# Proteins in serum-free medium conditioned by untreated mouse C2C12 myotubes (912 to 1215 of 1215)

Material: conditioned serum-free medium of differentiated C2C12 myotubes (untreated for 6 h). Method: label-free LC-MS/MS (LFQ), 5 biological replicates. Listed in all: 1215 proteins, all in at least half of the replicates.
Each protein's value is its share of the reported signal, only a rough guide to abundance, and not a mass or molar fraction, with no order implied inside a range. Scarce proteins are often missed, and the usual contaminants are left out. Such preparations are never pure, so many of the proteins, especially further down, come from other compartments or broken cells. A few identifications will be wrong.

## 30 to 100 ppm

| Gene | Accession | Protein | Annotated in |
| --- | --- | --- | --- |
| Acat1 | Q8QZT1 | Acetyl-CoA acetyltransferase, mitochondrial | mitochondrion |
| Acot7 | Q91V12 | Cytosolic acyl coenzyme A thioester hydrolase | cytoplasm and cytosol |
| Acp6 | Q8BP40 | Lysophosphatidic acid phosphatase type 6 | mitochondrion |
| Adam9 | Q61072 | Disintegrin and metalloproteinase domain-containing protein 9 | cell membrane |
| Aga | Q64191 | N(4)-(beta-N-acetylglucosaminyl)-L-asparaginase | lysosome |
| Agl | F8VPN4 | Glycogen debranching enzyme |  |
| Aifm1 | Q9Z0X1 | Apoptosis-inducing factor 1, mitochondrial | mitochondrion and cytoplasm |
| Ak2 | Q9WTP6 | Adenylate kinase 2, mitochondrial | mitochondrion |
| Ankrd2 | Q9WV06 | Ankyrin repeat domain-containing protein 2 | cytoplasm and myofibril |
| Apeh | Q8R146 | Acylamino-acid-releasing enzyme | cytoplasm |
| Arhgap1 | Q5FWK3 | Rho GTPase-activating protein 1 | cytoplasm |
| Arl6ip5 | Q8R5J9 | PRA1 family protein 3 | endoplasmic reticulum and cell membrane |
| Arpc5 | Q9CPW4 | Actin-related protein 2/3 complex subunit 5 | cytoplasm and cytoskeleton |
| Atp2a1/Atp2a2 | Q8R429 | Sarcoplasmic/endoplasmic reticulum calcium ATPase 1 | endoplasmic reticulum and sarcoplasmic reticulum membrane |
| Atp6v1e1 | P50518 | V-type proton ATPase subunit E 1 | apical cell membrane and cytoplasmic vesicle |
| Bcam | Q9R069 | Basal cell adhesion molecule | cell membrane |
| Ca13 | Q9D6N1 | Carbonic anhydrase 13 |  |
| Cadm4 | Q8R464 | Cell adhesion molecule 4 | membrane |
| Ccn1 | P18406 | CCN family member 1 | secreted |
| Cd99l2 | Q8BIF0 | CD99 antigen-like protein 2 | cell membrane and cell junction |
| Clta | O08585 | Clathrin light chain A | cytoplasmic vesicle membrane and membrane |
| Cltb | Q6IRU5 | Clathrin light chain B | cytoplasmic vesicle membrane and membrane |
| Crabp2 | P22935 | Cellular retinoic acid-binding protein 2 | cytoplasm and endoplasmic reticulum |
| Creld2 | Q9CYA0 | Protein disulfide isomerase Creld2 | endoplasmic reticulum |
| Ctnnd1 | P30999 | Catenin delta-1 | cell junction and adherens junction |
| Cul1 | Q9WTX6 | Cullin-1 |  |
| Cyfip1/Cyfip2 | Q7TMB8 | Cytoplasmic FMR1-interacting protein 1 | cytoplasm and perinuclear region |
| Cyrib | Q921M7 | CYFIP-related Rac1 interactor B | membrane and mitochondrion |
| Ddx21 | Q9JIK5 | Nucleolar RNA helicase 2 | nucleus and nucleolus |
| Dnaja1 | P63037 | DnaJ homolog subfamily A member 1 | membrane and cytoplasm |
| Dstn | Q9R0P5 | Destrin |  |
| Eif1ax/Eif1a | Q8BMJ3 | Eukaryotic translation initiation factor 1A, X-chromosomal | cytoplasm |
| Eif2a | Q8BJW6 | Eukaryotic translation initiation factor 2A |  |
| Eif4e | P63073 | Eukaryotic translation initiation factor 4E | cytoplasm and p-body |
| Epb41l3 | Q9WV92 | Band 4.1-like protein 3 | cytoplasm and cytoskeleton |
| Fam20c | Q5MJS3 | Extracellular serine/threonine protein kinase FAM20C | Golgi and secreted |
| Fth1 | P09528 | Ferritin heavy chain | cytoplasm and cytoplasmic vesicle |
| G6pdx/G6pd2 | Q00612 | Glucose-6-phosphate 1-dehydrogenase X | cytoplasm and cytosol |
| Gnas | P63094 | Guanine nucleotide-binding protein G(s) subunit alpha isoforms short | cell membrane |
| Grpel1 | Q99LP6 | GrpE protein homolog 1, mitochondrial | mitochondrion |
| Gys1 | Q9Z1E4 | Glycogen [starch] synthase, muscle |  |
| Hars1 | Q61035 | Histidine--tRNA ligase, cytoplasmic | cytoplasm |
| Hmga1 | P17095 | High mobility group protein HMG-I/HMG-Y | nucleus and chromosome |
| Hmgn5 | Q9JL35 | High mobility group nucleosome-binding domain-containing protein 5 | nucleus |
| Hnrnpr | Q8VHM5 | Heterogeneous nuclear ribonucleoprotein Q |  |
| Hspa2 | P17156 | Heat shock-related 70 kDa protein 2 | cytoplasm and cytoskeleton |
| Htra2 | Q9JIY5 | Serine protease HTRA2, mitochondrial | mitochondrion |
| Idh3a | Q9D6R2 | Isocitrate dehydrogenase [NAD] subunit alpha, mitochondrial | mitochondrion |
| Impdh2 | P24547 | Inosine-5'-monophosphate dehydrogenase 2 | cytoplasm and nucleus |
| Ipo9 | Q91YE6 | Importin-9 | cytoplasm and nucleus |
| Lrrfip1 | Q3UZ39 | Leucine-rich repeat flightless-interacting protein 1 | nucleus and cytoplasm |
| Macf1 | B1ARU1 |  |  |
| Mamdc2 | Q8CG85 | MAM domain-containing protein 2 | secreted and extracellular space |
| Map1a | Q9QYR6 | Microtubule-associated protein 1A | cytoplasm and cytoskeleton |
| Map7d1 | A2AJI0 | MAP7 domain-containing protein 1 | cytoplasm and cytoskeleton |
| Mthfd2 | P18155 | Bifunctional methylenetetrahydrofolate dehydrogenase/cyclohydrolase, mitochondrial | mitochondrion |
| Mybbp1a | Q7TPV4 | Myb-binding protein 1A | nucleus and nucleolus |
| Myh10 | Q61879 | Myosin-10 | cell projection and lamellipodium |
| Myof | Q69ZN7 | Myoferlin | cell membrane and nucleus |
| Myom2 | Q14BI5 | Myomesin 2 |  |
| Naa50 | Q6PGB6 | N-alpha-acetyltransferase 50 | cytoplasm and nucleus |
| Nae1 | Q8VBW6 | NEDD8-activating enzyme E1 regulatory subunit | cell membrane |
| Npepl1 | Q6NSR8 | Probable aminopeptidase NPEPL1 |  |
| Nucb2 | P81117 | Nucleobindin-2 | cytoplasm and perikaryon |
| Obsl1 | D3YYU8 | Obscurin-like protein 1 | cytoplasm and perinuclear region |
| Ogfr | Q99PG2 | Opioid growth factor receptor | cytoplasm and nucleus |
| P10404 | P10404 | MLV-related proviral Env polyprotein | virion membrane and cell membrane |
| P4ha1 | Q60715 | Prolyl 4-hydroxylase subunit alpha-1 | endoplasmic reticulum |
| Pak2 | Q8CIN4 | Serine/threonine-protein kinase PAK 2 | cytoplasm and nucleus |
| Palm | Q9Z0P4 | Paralemmin-1 | cell membrane and cell projection |
| Pdap1 | Q3UHX2 | 28 kDa heat- and acid-stable phosphoprotein |  |
| Pdgfrb | P05622 | Platelet-derived growth factor receptor beta | cell membrane and cytoplasmic vesicle |
| Pdgfrl | Q6PE55 | Platelet-derived growth factor receptor-like protein | secreted |
| Pdlim3 | O70209 | PDZ and LIM domain protein 3 | cytoplasm and myofibril |
| Pfkp | Q9WUA3 | ATP-dependent 6-phosphofructokinase, platelet type | cytoplasm |
| Plau | P06869 | Urokinase-type plasminogen activator | secreted |
| Plod3 | Q9R0E1 | Multifunctional procollagen lysine hydroxylase and glycosyltransferase LH3 | rough endoplasmic reticulum and endoplasmic reticulum |
| Ppp1r7 | Q3UM45 | Protein phosphatase 1 regulatory subunit 7 | nucleus |
| Psmd4 | O35226 | 26S proteasome non-ATPase regulatory subunit 4 |  |
| Qdpr | Q8BVI4 | Dihydropteridine reductase |  |
| Rab2a/Rab2b | P53994 | Ras-related protein Rab-2A | endoplasmic reticulum and melanosome |
| Ralb | Q9JIW9 | Ras-related protein Ral-B | cell membrane and midbody |
| Raly | Q64012 | RNA-binding protein Raly | nucleus |
| Reep5 | Q60870 | Receptor expression-enhancing protein 5 | endoplasmic reticulum and sarcoplasmic reticulum membrane |
| Rhoc | Q62159 | Rho-related GTP-binding protein RhoC | cell membrane and cleavage furrow |
| Rps21 | Q9CQR2 | Small ribosomal subunit protein eS21 | cytoplasm and cytosol |
| Rras2 | P62071 | Ras-related protein R-Ras2 | cell membrane and Golgi |
| Rtcb | Q99LF4 | RNA-splicing ligase RtcB homolog | nucleus and cytoplasm |
| Ruvbl2 | Q9WTM5 | RuvB-like 2 | nucleus and nucleoplasm |
| Sec23a | Q01405 | Protein transport protein Sec23A | cytoplasmic vesicle and copii-coated vesicle membrane |
| Sema3b | Q62177 | Semaphorin-3B | secreted |
| Sgta | Q8BJU0 | Small glutamine-rich tetratricopeptide repeat-containing protein alpha | cytoplasm and nucleus |
| Sh3glb1 | Q9JK48 | Endophilin-B1 | cytoplasm and Golgi |
| Snrpd3 | P62320 | Small nuclear ribonucleoprotein Sm D3 | cytoplasm and cytosol |
| Snx12 | O70493 | Sorting nexin-12 | membrane |
| Srl | Q7TQ48 | Sarcalumenin | sarcoplasmic reticulum lumen and sarcoplasmic reticulum membrane |
| Ssbp1 | Q9CYR0 | Single-stranded DNA-binding protein, mitochondrial | mitochondrion |
| Svep1 | A2AVA0 | Sushi, von Willebrand factor type A, EGF and pentraxin domain-containing protein 1 | secreted and nucleus |
| Tgoln1/Tgoln2 | Q62313 | Trans-Golgi network integral membrane protein 1 | cell membrane and Golgi |
| Tmpo | Q61033 | Lamina-associated polypeptide 2, isoforms alpha/zeta | nucleus and chromosome |
| Tnpo1/Tnpo2 | Q8BFY9 | Transportin-1 | cytoplasm and nucleus |
| Tom1 | O88746 | Target of Myb1 membrane trafficking protein | cytoplasm and endosome membrane |
| Twf1 | Q91YR1 | Twinfilin-1 | cytoplasm and cytoskeleton |
| Txndc17 | Q9CQM5 | Thioredoxin domain-containing protein 17 | cytoplasm |
| Ube2i | P63280 | SUMO-conjugating enzyme UBC9 | nucleus and cytoplasm |
| Ufc1 | Q9CR09 | Ubiquitin-fold modifier-conjugating enzyme 1 |  |
| Ugdh | O70475 | UDP-glucose 6-dehydrogenase |  |
| Upf1 | Q9EPU0 | Regulator of nonsense transcripts 1 | cytoplasm and p-body |
| Vps29 | Q9QZ88 | Vacuolar protein sorting-associated protein 29 | cytoplasm and membrane |
| Vwa1 | Q8R2Z5 | von Willebrand factor A domain-containing protein 1 | secreted and extracellular space |

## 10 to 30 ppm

| Gene | Accession | Protein name | Annotated in |
| --- | --- | --- | --- |
| 2200002D01Rik | Q9D809 | RIKEN cDNA 2200002D01 gene |  |
| Aacs | Q9D2R0 | Acetoacetyl-CoA synthetase | cytoplasm and cytosol |
| Aamdc | Q8R0P4 | Mth938 domain-containing protein | cytoplasm |
| Abi1 | Q8CBW3 | Abl interactor 1 | cytoplasm and nucleus |
| Ablim1 | Q8K4G5 | Actin-binding LIM protein 1 | cytoplasm and cytoskeleton |
| Aco1 | P28271 | Cytoplasmic aconitate hydratase | cytoplasm and cytosol |
| Actl6a | Q9Z2N8 | Actin-like protein 6A | nucleus |
| Adk | P55264 | Adenosine kinase | nucleus and cytoplasm |
| Ago2/Ago1 | Q8CJG0 | Protein argonaute-2 | cytoplasm and p-body |
| Aimp2 | Q8R010 | Aminoacyl tRNA synthase complex-interacting multifunctional protein 2 | cytoplasm and cytosol |
| Ak3 | Q9WTP7 | GTP:AMP phosphotransferase AK3, mitochondrial | mitochondrion |
| Ap1b1 | O35643 | AP-1 complex subunit beta-1 | cytoplasmic vesicle and clathrin-coated vesicle membrane |
| Ap2a1 | P17426 | AP-2 complex subunit alpha-1 | cell membrane and membrane |
| Ap2s1 | P62743 | AP-2 complex subunit sigma | cell membrane and membrane |
| Apobec2 | Q9WV35 | C->U-editing enzyme APOBEC-2 |  |
| Arsa | P50428 | Arylsulfatase A | endoplasmic reticulum and lysosome |
| Arsb | P50429 | Arylsulfatase B | lysosome and cell surface |
| Asl | Q91YI0 | Argininosuccinate lyase |  |
| Asns | Q61024 | Asparagine synthetase [glutamine-hydrolyzing] |  |
| Atp1b3 | P97370 | Sodium/potassium-transporting ATPase subunit beta-3 | apical cell membrane and basolateral cell membrane |
| Atxn10 | P28658 | Ataxin-10 | cytoplasm and perinuclear region |
| B4gat1 | Q8BWP8 | Beta-1,4-glucuronyltransferase 1 | Golgi |
| Bmper | Q8CJ69 | BMP-binding endothelial regulator protein | secreted |
| Bpnt1 | Q9Z0S1 | 3'(2'),5'-bisphosphate nucleotidase 1 |  |
| Bzw1 | Q9CQC6 | eIF5-mimic protein 2 |  |
| Capns1/Capns2 | O88456 | Calpain small subunit 1 | cytoplasm and cell membrane |
| Cbr1 | P48758 | Carbonyl reductase [NADPH] 1 | cytoplasm |
| Ccbe1 | Q3MI99 | Collagen and calcium-binding EGF domain-containing protein 1 | secreted |
| Cd109 | Q8R422 | CD109 antigen | cell membrane |
| Cd47 | Q61735 | Leukocyte surface antigen CD47 | cell membrane |
| Cdh11 | P55288 | Cadherin-11 | cell membrane |
| Cfh | P06909 | Complement factor H | secreted |
| Chmp4b | Q9D8B3 | Charged multivesicular body protein 4b | cytoplasm and cytosol |
| Cndp2 | Q9D1A2 | Cytosolic non-specific dipeptidase | cytoplasm |
| Col5a3 | Q9JLI2 | Collagen type V alpha 3 chain |  |
| Cops7a | Q9CZ04 | COP9 signalosome complex subunit 7a | cytoplasm and nucleus |
| Cops8 | Q8VBV7 | COP9 signalosome complex subunit 8 | cytoplasm and nucleus |
| Csnk2a1 | Q60737 | Casein kinase II subunit alpha | nucleus |
| Csnk2b | P67871 | Casein kinase II subunit beta | nucleus |
| Cstb | Q62426 | Cystatin-B | cytoplasm |
| D17H6S56E-5 | Q91UZ6 | DNA segment, Chr 17, human D6S56E 5 |  |
| Dcps | Q9DAR7 | m7GpppX diphosphatase | cytoplasm and nucleus |
| Ddx1 | Q91VR5 | ATP-dependent RNA helicase DDX1 | nucleus and cytoplasm |
| Ddx23 | D3Z0M9 | Probable ATP-dependent RNA helicase DDX23 |  |
| Dhx15 | O35286 | ATP-dependent RNA helicase DHX15 | nucleus and nucleolus |
| Dnase2 | P56542 | Deoxyribonuclease-2-alpha | lysosome |
| Dnm2 | P39054 | Dynamin-2 | cytoplasm and cytoskeleton |
| Dpp7 | Q9ET22 | Dipeptidyl peptidase 2 | lysosome and cytoplasmic vesicle |
| Dusp3 | Q9D7X3 | Dual specificity protein phosphatase 3 | nucleus and cytoplasm |
| Dync1li2 | Q6PDL0 | Cytoplasmic dynein 1 light intermediate chain 2 | cytoplasm and cytoskeleton |
| Eea1 | Q8BL66 | Early endosome antigen 1 | cytoplasm and early endosome membrane |
| Eftud2 | O08810 | 116 kDa U5 small nuclear ribonucleoprotein component | nucleus |
| Eif3k | Q9DBZ5 | Eukaryotic translation initiation factor 3 subunit K | nucleus and cytoplasm |
| Eif4ebp1 | Q60876 | Eukaryotic translation initiation factor 4E-binding protein 1 | cytoplasm and nucleus |
| Eif4h | Q9WUK2 | Eukaryotic translation initiation factor 4H | cytoplasm and perinuclear region |
| Eif5 | P59325 | Eukaryotic translation initiation factor 5 | cytoplasm |
| Enpp5 | Q9EQG7 | Ectonucleotide pyrophosphatase/phosphodiesterase family member 5 | secreted and membrane |
| Fam3c | Q91VU0 | Protein FAM3C | secreted and cytoplasmic vesicle |
| Farsa | Q8C0C7 | Phenylalanine--tRNA ligase alpha subunit | cytoplasm |
| Fbln1 | Q08879 | Fibulin-1 | secreted and extracellular space |
| Fis1 | Q9CQ92 | Mitochondrial fission 1 protein | mitochondrion and peroxisome |
| Fkbp2 | P45878 | Peptidyl-prolyl cis-trans isomerase FKBP2 | endoplasmic reticulum |
| Fstl3 | Q9EQC7 | Follistatin-related protein 3 | secreted and nucleus |
| Gabarap/Gabarapl1 | Q9DCD6 | Gamma-aminobutyric acid receptor-associated protein | cytoplasmic vesicle and autophagosome membrane |
| Galnt10 | Q6P9S7 | Polypeptide N-acetylgalactosaminyltransferase 10 | Golgi |
| Ganab | Q8BHN3 | Neutral alpha-glucosidase AB | endoplasmic reticulum and Golgi |
| Gart | Q64737 | Trifunctional purine biosynthetic protein adenosine-3 |  |
| Gba1 | P17439 | Lysosomal acid glucosylceramidase | lysosome |
| Get3 | O54984 | ATPase GET3 | cytoplasm and endoplasmic reticulum |
| Gfus | P23591 | GDP-L-fucose synthase |  |
| Glg1 | Q61543 | Golgi apparatus protein 1 | cell membrane and Golgi |
| Gm2a | Q60648 | Ganglioside GM2 activator | lysosome |
| Gmfb | Q9CQI3 | Glia maturation factor beta |  |
| Gna11/Gnaq | P21278 | Guanine nucleotide-binding protein subunit alpha-11 | cell membrane and cytoplasm |
| Gng5 | Q80SZ7 | Guanine nucleotide-binding protein G(I)/G(S)/G(O) subunit gamma-5 | cell membrane |
| Gpc6 | Q9R087 | Glypican-6 | cell membrane and secreted |
| Gprc5c | Q8K3J9 | G-protein coupled receptor family C group 5 member C | cell membrane |
| Gps1 | Q99LD4 | COP9 signalosome complex subunit 1 | cytoplasm and nucleus |
| H2az2/H2az1 | Q3THW5 | Histone H2A.V | nucleus and chromosome |
| Hectd4 | E9Q2E4 | HECT domain E3 ubiquitin protein ligase 4 |  |
| Hephl1 | Q3V1H3 | Ferroxidase HEPHL1 | membrane |
| Hibch | Q8QZS1 | 3-hydroxyisobutyryl-CoA hydrolase, mitochondrial | mitochondrion |
| Hip1 | Q8VD75 | Huntingtin-interacting protein 1 | cytoplasm and nucleus |
| Hnrnpf | Q9Z2X1 | Heterogeneous nuclear ribonucleoprotein F | nucleus and nucleoplasm |
| Hnrnph2/Hnrnph1 | P70333 | Heterogeneous nuclear ribonucleoprotein H2 | nucleus and nucleoplasm |
| Ide | Q9JHR7 | Insulin-degrading enzyme | cytoplasm and cytosol |
| Ipo7 | Q9EPL8 | Importin-7 | cytoplasm and nucleus |
| Ist1 | Q9CX00 | IST1 homolog | cytoplasmic vesicle and cytoplasm |
| Isyna1 | Q9JHU9 | Inositol-3-phosphate synthase 1 | cytoplasm |
| Itga5 | P11688 | Integrin alpha-5 | cell membrane and cell junction |
| Itm2b | O89051 | Integral membrane protein 2B | Golgi and cell membrane |
| Lifr | P42703 | Leukemia inhibitory factor receptor | cell membrane and secreted |
| Lman2 | Q9DBH5 | Vesicular integral-membrane protein VIP36 | Golgi |
| Lmnb1 | P14733 | Lamin-B1 | nucleus |
| Lsm8 | Q6ZWM4 | U6 snRNA-associated Sm-like protein LSm8 | nucleus |
| Lyz1/Lyz2 | P17897 | Lysozyme C-1 | secreted |
| Manba | Q8K2I4 | Beta-mannosidase | lysosome |
| Map1s | Q8C052 | Microtubule-associated protein 1S | nucleus and cytoplasm |
| Map4k4 | B7ZNR9 | Mitogen-activated protein kinase kinase kinase kinase 4 |  |
| Mat2b | Q99LB6 | Methionine adenosyltransferase 2 subunit beta |  |
| Metap2 | O08663 | Methionine aminopeptidase 2 | cytoplasm |
| Mprip | P97434 | Myosin phosphatase Rho-interacting protein | cytoplasm and cytoskeleton |
| Mtdh | Q80WJ7 | Protein LYRIC | endoplasmic reticulum and nucleus |
| Musk | Q61006 | Muscle, skeletal receptor tyrosine-protein kinase | postsynaptic cell membrane |
| Mustn1 | Q99JI1 | Musculoskeletal embryonic nuclear protein 1 | nucleus and cytoplasm |
| Mxra8 | Q9DBV4 | Matrix remodeling-associated protein 8 | cell membrane and cell junction |
| Mybpc1 | Q6P6L5 | Myosin-binding protein C, slow-type |  |
| Mylk | Q6PDN3 | Myosin light chain kinase, smooth muscle | cytoplasm and cell projection |
| Naa15 | Q80UM3 | N-alpha-acetyltransferase 15, NatA auxiliary subunit | cytoplasm and nucleus |
| Nap1l1 | P28656 | Nucleosome assembly protein 1-like 1 | nucleus and cytoplasm |
| Nckap1 | P28660 | Nck-associated protein 1 | cell membrane and cell projection |
| Neb | A2AQA9 | Nebulin |  |
| Nenf | Q9CQ45 | Neudesin | secreted and extracellular space |
| Nfu1 | Q9QZ23 | NFU1 iron-sulfur cluster scaffold homolog, mitochondrial | mitochondrion and cytoplasm |
| Nqo2 | Q9JI75 | Ribosyldihydronicotinamide dehydrogenase [quinone] | cytoplasm |
| Nradd | Q8CJ26 | Death domain-containing membrane protein NRADD | cell membrane and nucleus |
| Nrdc | Q8BHG1 | Nardilysin | mitochondrion and cell projection |
| Nudt2 | P56380 | Bis(5'-nucleosyl)-tetraphosphatase [asymmetrical] |  |
| Oaf | Q8QZR4 | Out at first protein homolog |  |
| Ogdh | Q60597 | 2-oxoglutarate dehydrogenase complex component E1 | mitochondrion and nucleus |
| Paics | Q9DCL9 | Bifunctional phosphoribosylaminoimidazole carboxylase/phosphoribosylaminoimidazole succinocarboxamide synthetase |  |
| Parp3 | Q3ULW8 | Protein mono-ADP-ribosyltransferase PARP3 | nucleus and chromosome |
| Parva/Parvb | Q9EPC1 | Alpha-parvin | cell junction and focal adhesion |
| Pcna | P17918 | Proliferating cell nuclear antigen | nucleus |
| Pdcd5 | P56812 | Programmed cell death protein 5 |  |
| Pdlim4 | P70271 | PDZ and LIM domain protein 4 | cytoplasm and cytoskeleton |
| Pfas | Q5SUR0 | Phosphoribosylformylglycinamidine synthase | cytoplasm |
| Pfdn2 | O70591 | Prefoldin subunit 2 | nucleus and cytoplasm |
| Pitpna | P53810 | Phosphatidylinositol transfer protein alpha isoform | cytoplasm and nucleus |
| Pitpnb | P53811 | Phosphatidylinositol transfer protein beta isoform | Golgi and endoplasmic reticulum |
| Plaa | P27612 | Phospholipase A-2-activating protein | nucleus and cytoplasm |
| Pld3 | O35405 | 5'-3' exonuclease PLD3 | endoplasmic reticulum and lysosome |
| Plin3 | Q9DBG5 | Perilipin-3 | lipid droplet and endosome membrane |
| Pnp | P23492 | Purine nucleoside phosphorylase | cytoplasm |
| Ppp2r5d | Q91V89 | Serine/threonine-protein phosphatase 2A 56 kDa regulatory subunit |  |
| Prcp | Q7TMR0 | Lysosomal Pro-X carboxypeptidase | lysosome |
| Prpf8 | Q99PV0 | Pre-mRNA-processing-splicing factor 8 | nucleus |
| Prune1 | Q8BIW1 | Exopolyphosphatase PRUNE1 | cytoplasm and nucleus |
| Ptbp1/Ptbp3 | P17225 | Polypyrimidine tract-binding protein 1 | nucleus |
| Pttg1ip | Q8R143 | Pituitary tumor-transforming gene 1 protein-interacting protein | cell membrane and cytoplasm |
| Pycr3 | Q9DCC4 | Pyrroline-5-carboxylate reductase 3 | cytoplasm |
| Rab14 | Q91V41 | Ras-related protein Rab-14 | recycling endosome and early endosome membrane |
| Rab5c | P35278 | Ras-related protein Rab-5C | cell membrane and early endosome membrane |
| Rad23a | P54726 | UV excision repair protein RAD23 homolog A | nucleus |
| Rnase4 | Q9JJH1 | Ribonuclease 4 | secreted |
| Ruvbl1 | P60122 | RuvB-like 1 | nucleus and nucleoplasm |
| Safb | D3YXK2 | Scaffold attachment factor B1 | nucleus |
| Sarnp | Q9D1J3 | SAP domain-containing ribonucleoprotein | nucleus |
| Sema3c | Q62181 | Semaphorin-3C | secreted |
| Sephs1 | Q8BH69 | Selenide, water dikinase 1 | cell membrane and nucleus |
| Serpinb9 | O08797 | Leukocyte elastase inhibitor |  |
| Serpine1 | P22777 | Plasminogen activator inhibitor 1 | secreted |
| Serpine2 | Q07235 | Glia-derived nexin | secreted and extracellular space |
| Sf3a2 | Q62203 | Splicing factor 3A subunit 2 | nucleus |
| Slc25a5/Slc25a4/Slc25a31 | P51881 | ADP/ATP translocase 2 | mitochondrion and membrane |
| Slc29a1 | Q9JIM1 | Equilibrative nucleoside transporter 1 | basolateral cell membrane and apical cell membrane |
| Snrpa1 | P57784 | U2 small nuclear ribonucleoprotein A' | nucleus |
| Snrpb/Snrpn | P27048 | Small nuclear ribonucleoprotein-associated protein B | cytoplasm and cytosol |
| Snrpe | P62305 | Small nuclear ribonucleoprotein E | cytoplasm and cytosol |
| Snx3 | O70492 | Sorting nexin-3 | early endosome and cytoplasmic vesicle |
| Srm | Q64674 | Spermidine synthase |  |
| Srsf6/Srsf4 | Q3TWW8 | Serine/arginine-rich splicing factor 6 | nucleus |
| Sucla2 | Q9Z2I9 | Succinate--CoA ligase [ADP-forming] subunit beta, mitochondrial | mitochondrion |
| Tgfb3 | P17125 | Transforming growth factor beta-3 proprotein | secreted and extracellular space |
| Tmem132a | Q922P8 | Transmembrane protein 132A | Golgi and endoplasmic reticulum |
| Tmod1 | P49813 | Tropomodulin-1 | cytoplasm and cytoskeleton |
| Tnfrsf1a | P25118 | Tumor necrosis factor receptor superfamily member 1A | cell membrane and Golgi |
| Tnfrsf23 | Q9ER63 | Tumor necrosis factor receptor superfamily member 23 | cell membrane |
| Tra2b | P62996 | Transformer-2 protein homolog beta | nucleus |
| Trim47 | Q8C0E3 | E3 ubiquitin-protein ligase TRIM47 | cytoplasm and nucleus |
| Trnt1 | Q8K1J6 | CCA tRNA nucleotidyltransferase 1, mitochondrial | mitochondrion and cytoplasm |
| Tsnax | Q9QZE7 | Translin-associated protein X | cytoplasm and perinuclear region |
| Tubb3 | Q9ERD7 | Tubulin beta-3 chain | cytoplasm and cytoskeleton |
| Txn2 | P97493 | Thioredoxin, mitochondrial | mitochondrion |
| U2af1 | Q9D883 | Splicing factor U2AF 35 kDa subunit | nucleus |
| Uba2 | Q9Z1F9 | SUMO-activating enzyme subunit 2 | cytoplasm and nucleus |
| Ube2k | P61087 | Ubiquitin-conjugating enzyme E2 K | cytoplasm |
| Ube2m | P61082 | NEDD8-conjugating enzyme Ubc12 |  |
| Uchl3/Uchl4 | Q9JKB1 | Ubiquitin carboxyl-terminal hydrolase isozyme L3 | cytoplasm |
| Ufm1 | P61961 | Ubiquitin-fold modifier 1 | nucleus and cytoplasm |
| Vapa | Q9WV55 | Vesicle-associated membrane protein-associated protein A | endoplasmic reticulum and cell membrane |
| Vbp1 | P61759 | Prefoldin subunit 3 | cytoplasm and nucleus |
| Vegfa | Q00731 | Vascular endothelial growth factor A, long form | cytoplasm and nucleus |
| Ykt6 | Q9CQW1 | Synaptobrevin homolog YKT6 | cytoplasm and cytosol |

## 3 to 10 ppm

| Gene | Accession | Protein name | Annotated in |
| --- | --- | --- | --- |
| Abr | Q5SSL4 | Active breakpoint cluster region-related protein | cell projection and dendritic spine |
| Cacna2d1 | O08532 | Voltage-dependent calcium channel subunit alpha-2/delta-1 | membrane and cell membrane |
| Ccdc43 | Q9CR29 | Coiled-coil domain-containing protein 43 |  |
| Ddt | O35215 | D-dopachrome decarboxylase | cytoplasm |
| Fxn | O35943 | Frataxin, mitochondrial | mitochondrion and cytoplasm |
| Irgq | Q8VIM9 | Immunity-related GTPase family Q protein | lysosome and cytoplasmic vesicle |
| Nln | Q91YP2 | Neurolysin, mitochondrial | mitochondrion and cytoplasm |
| Pak1 | O88643 | Serine/threonine-protein kinase PAK 1 | cytoplasm and cell junction |
| Psmd9 | Q9CR00 | 26S proteasome non-ATPase regulatory subunit 9 |  |
| Usp9x | P70398 | Ubiquitin carboxyl-terminal hydrolase 9X | cytoplasm and cytosol |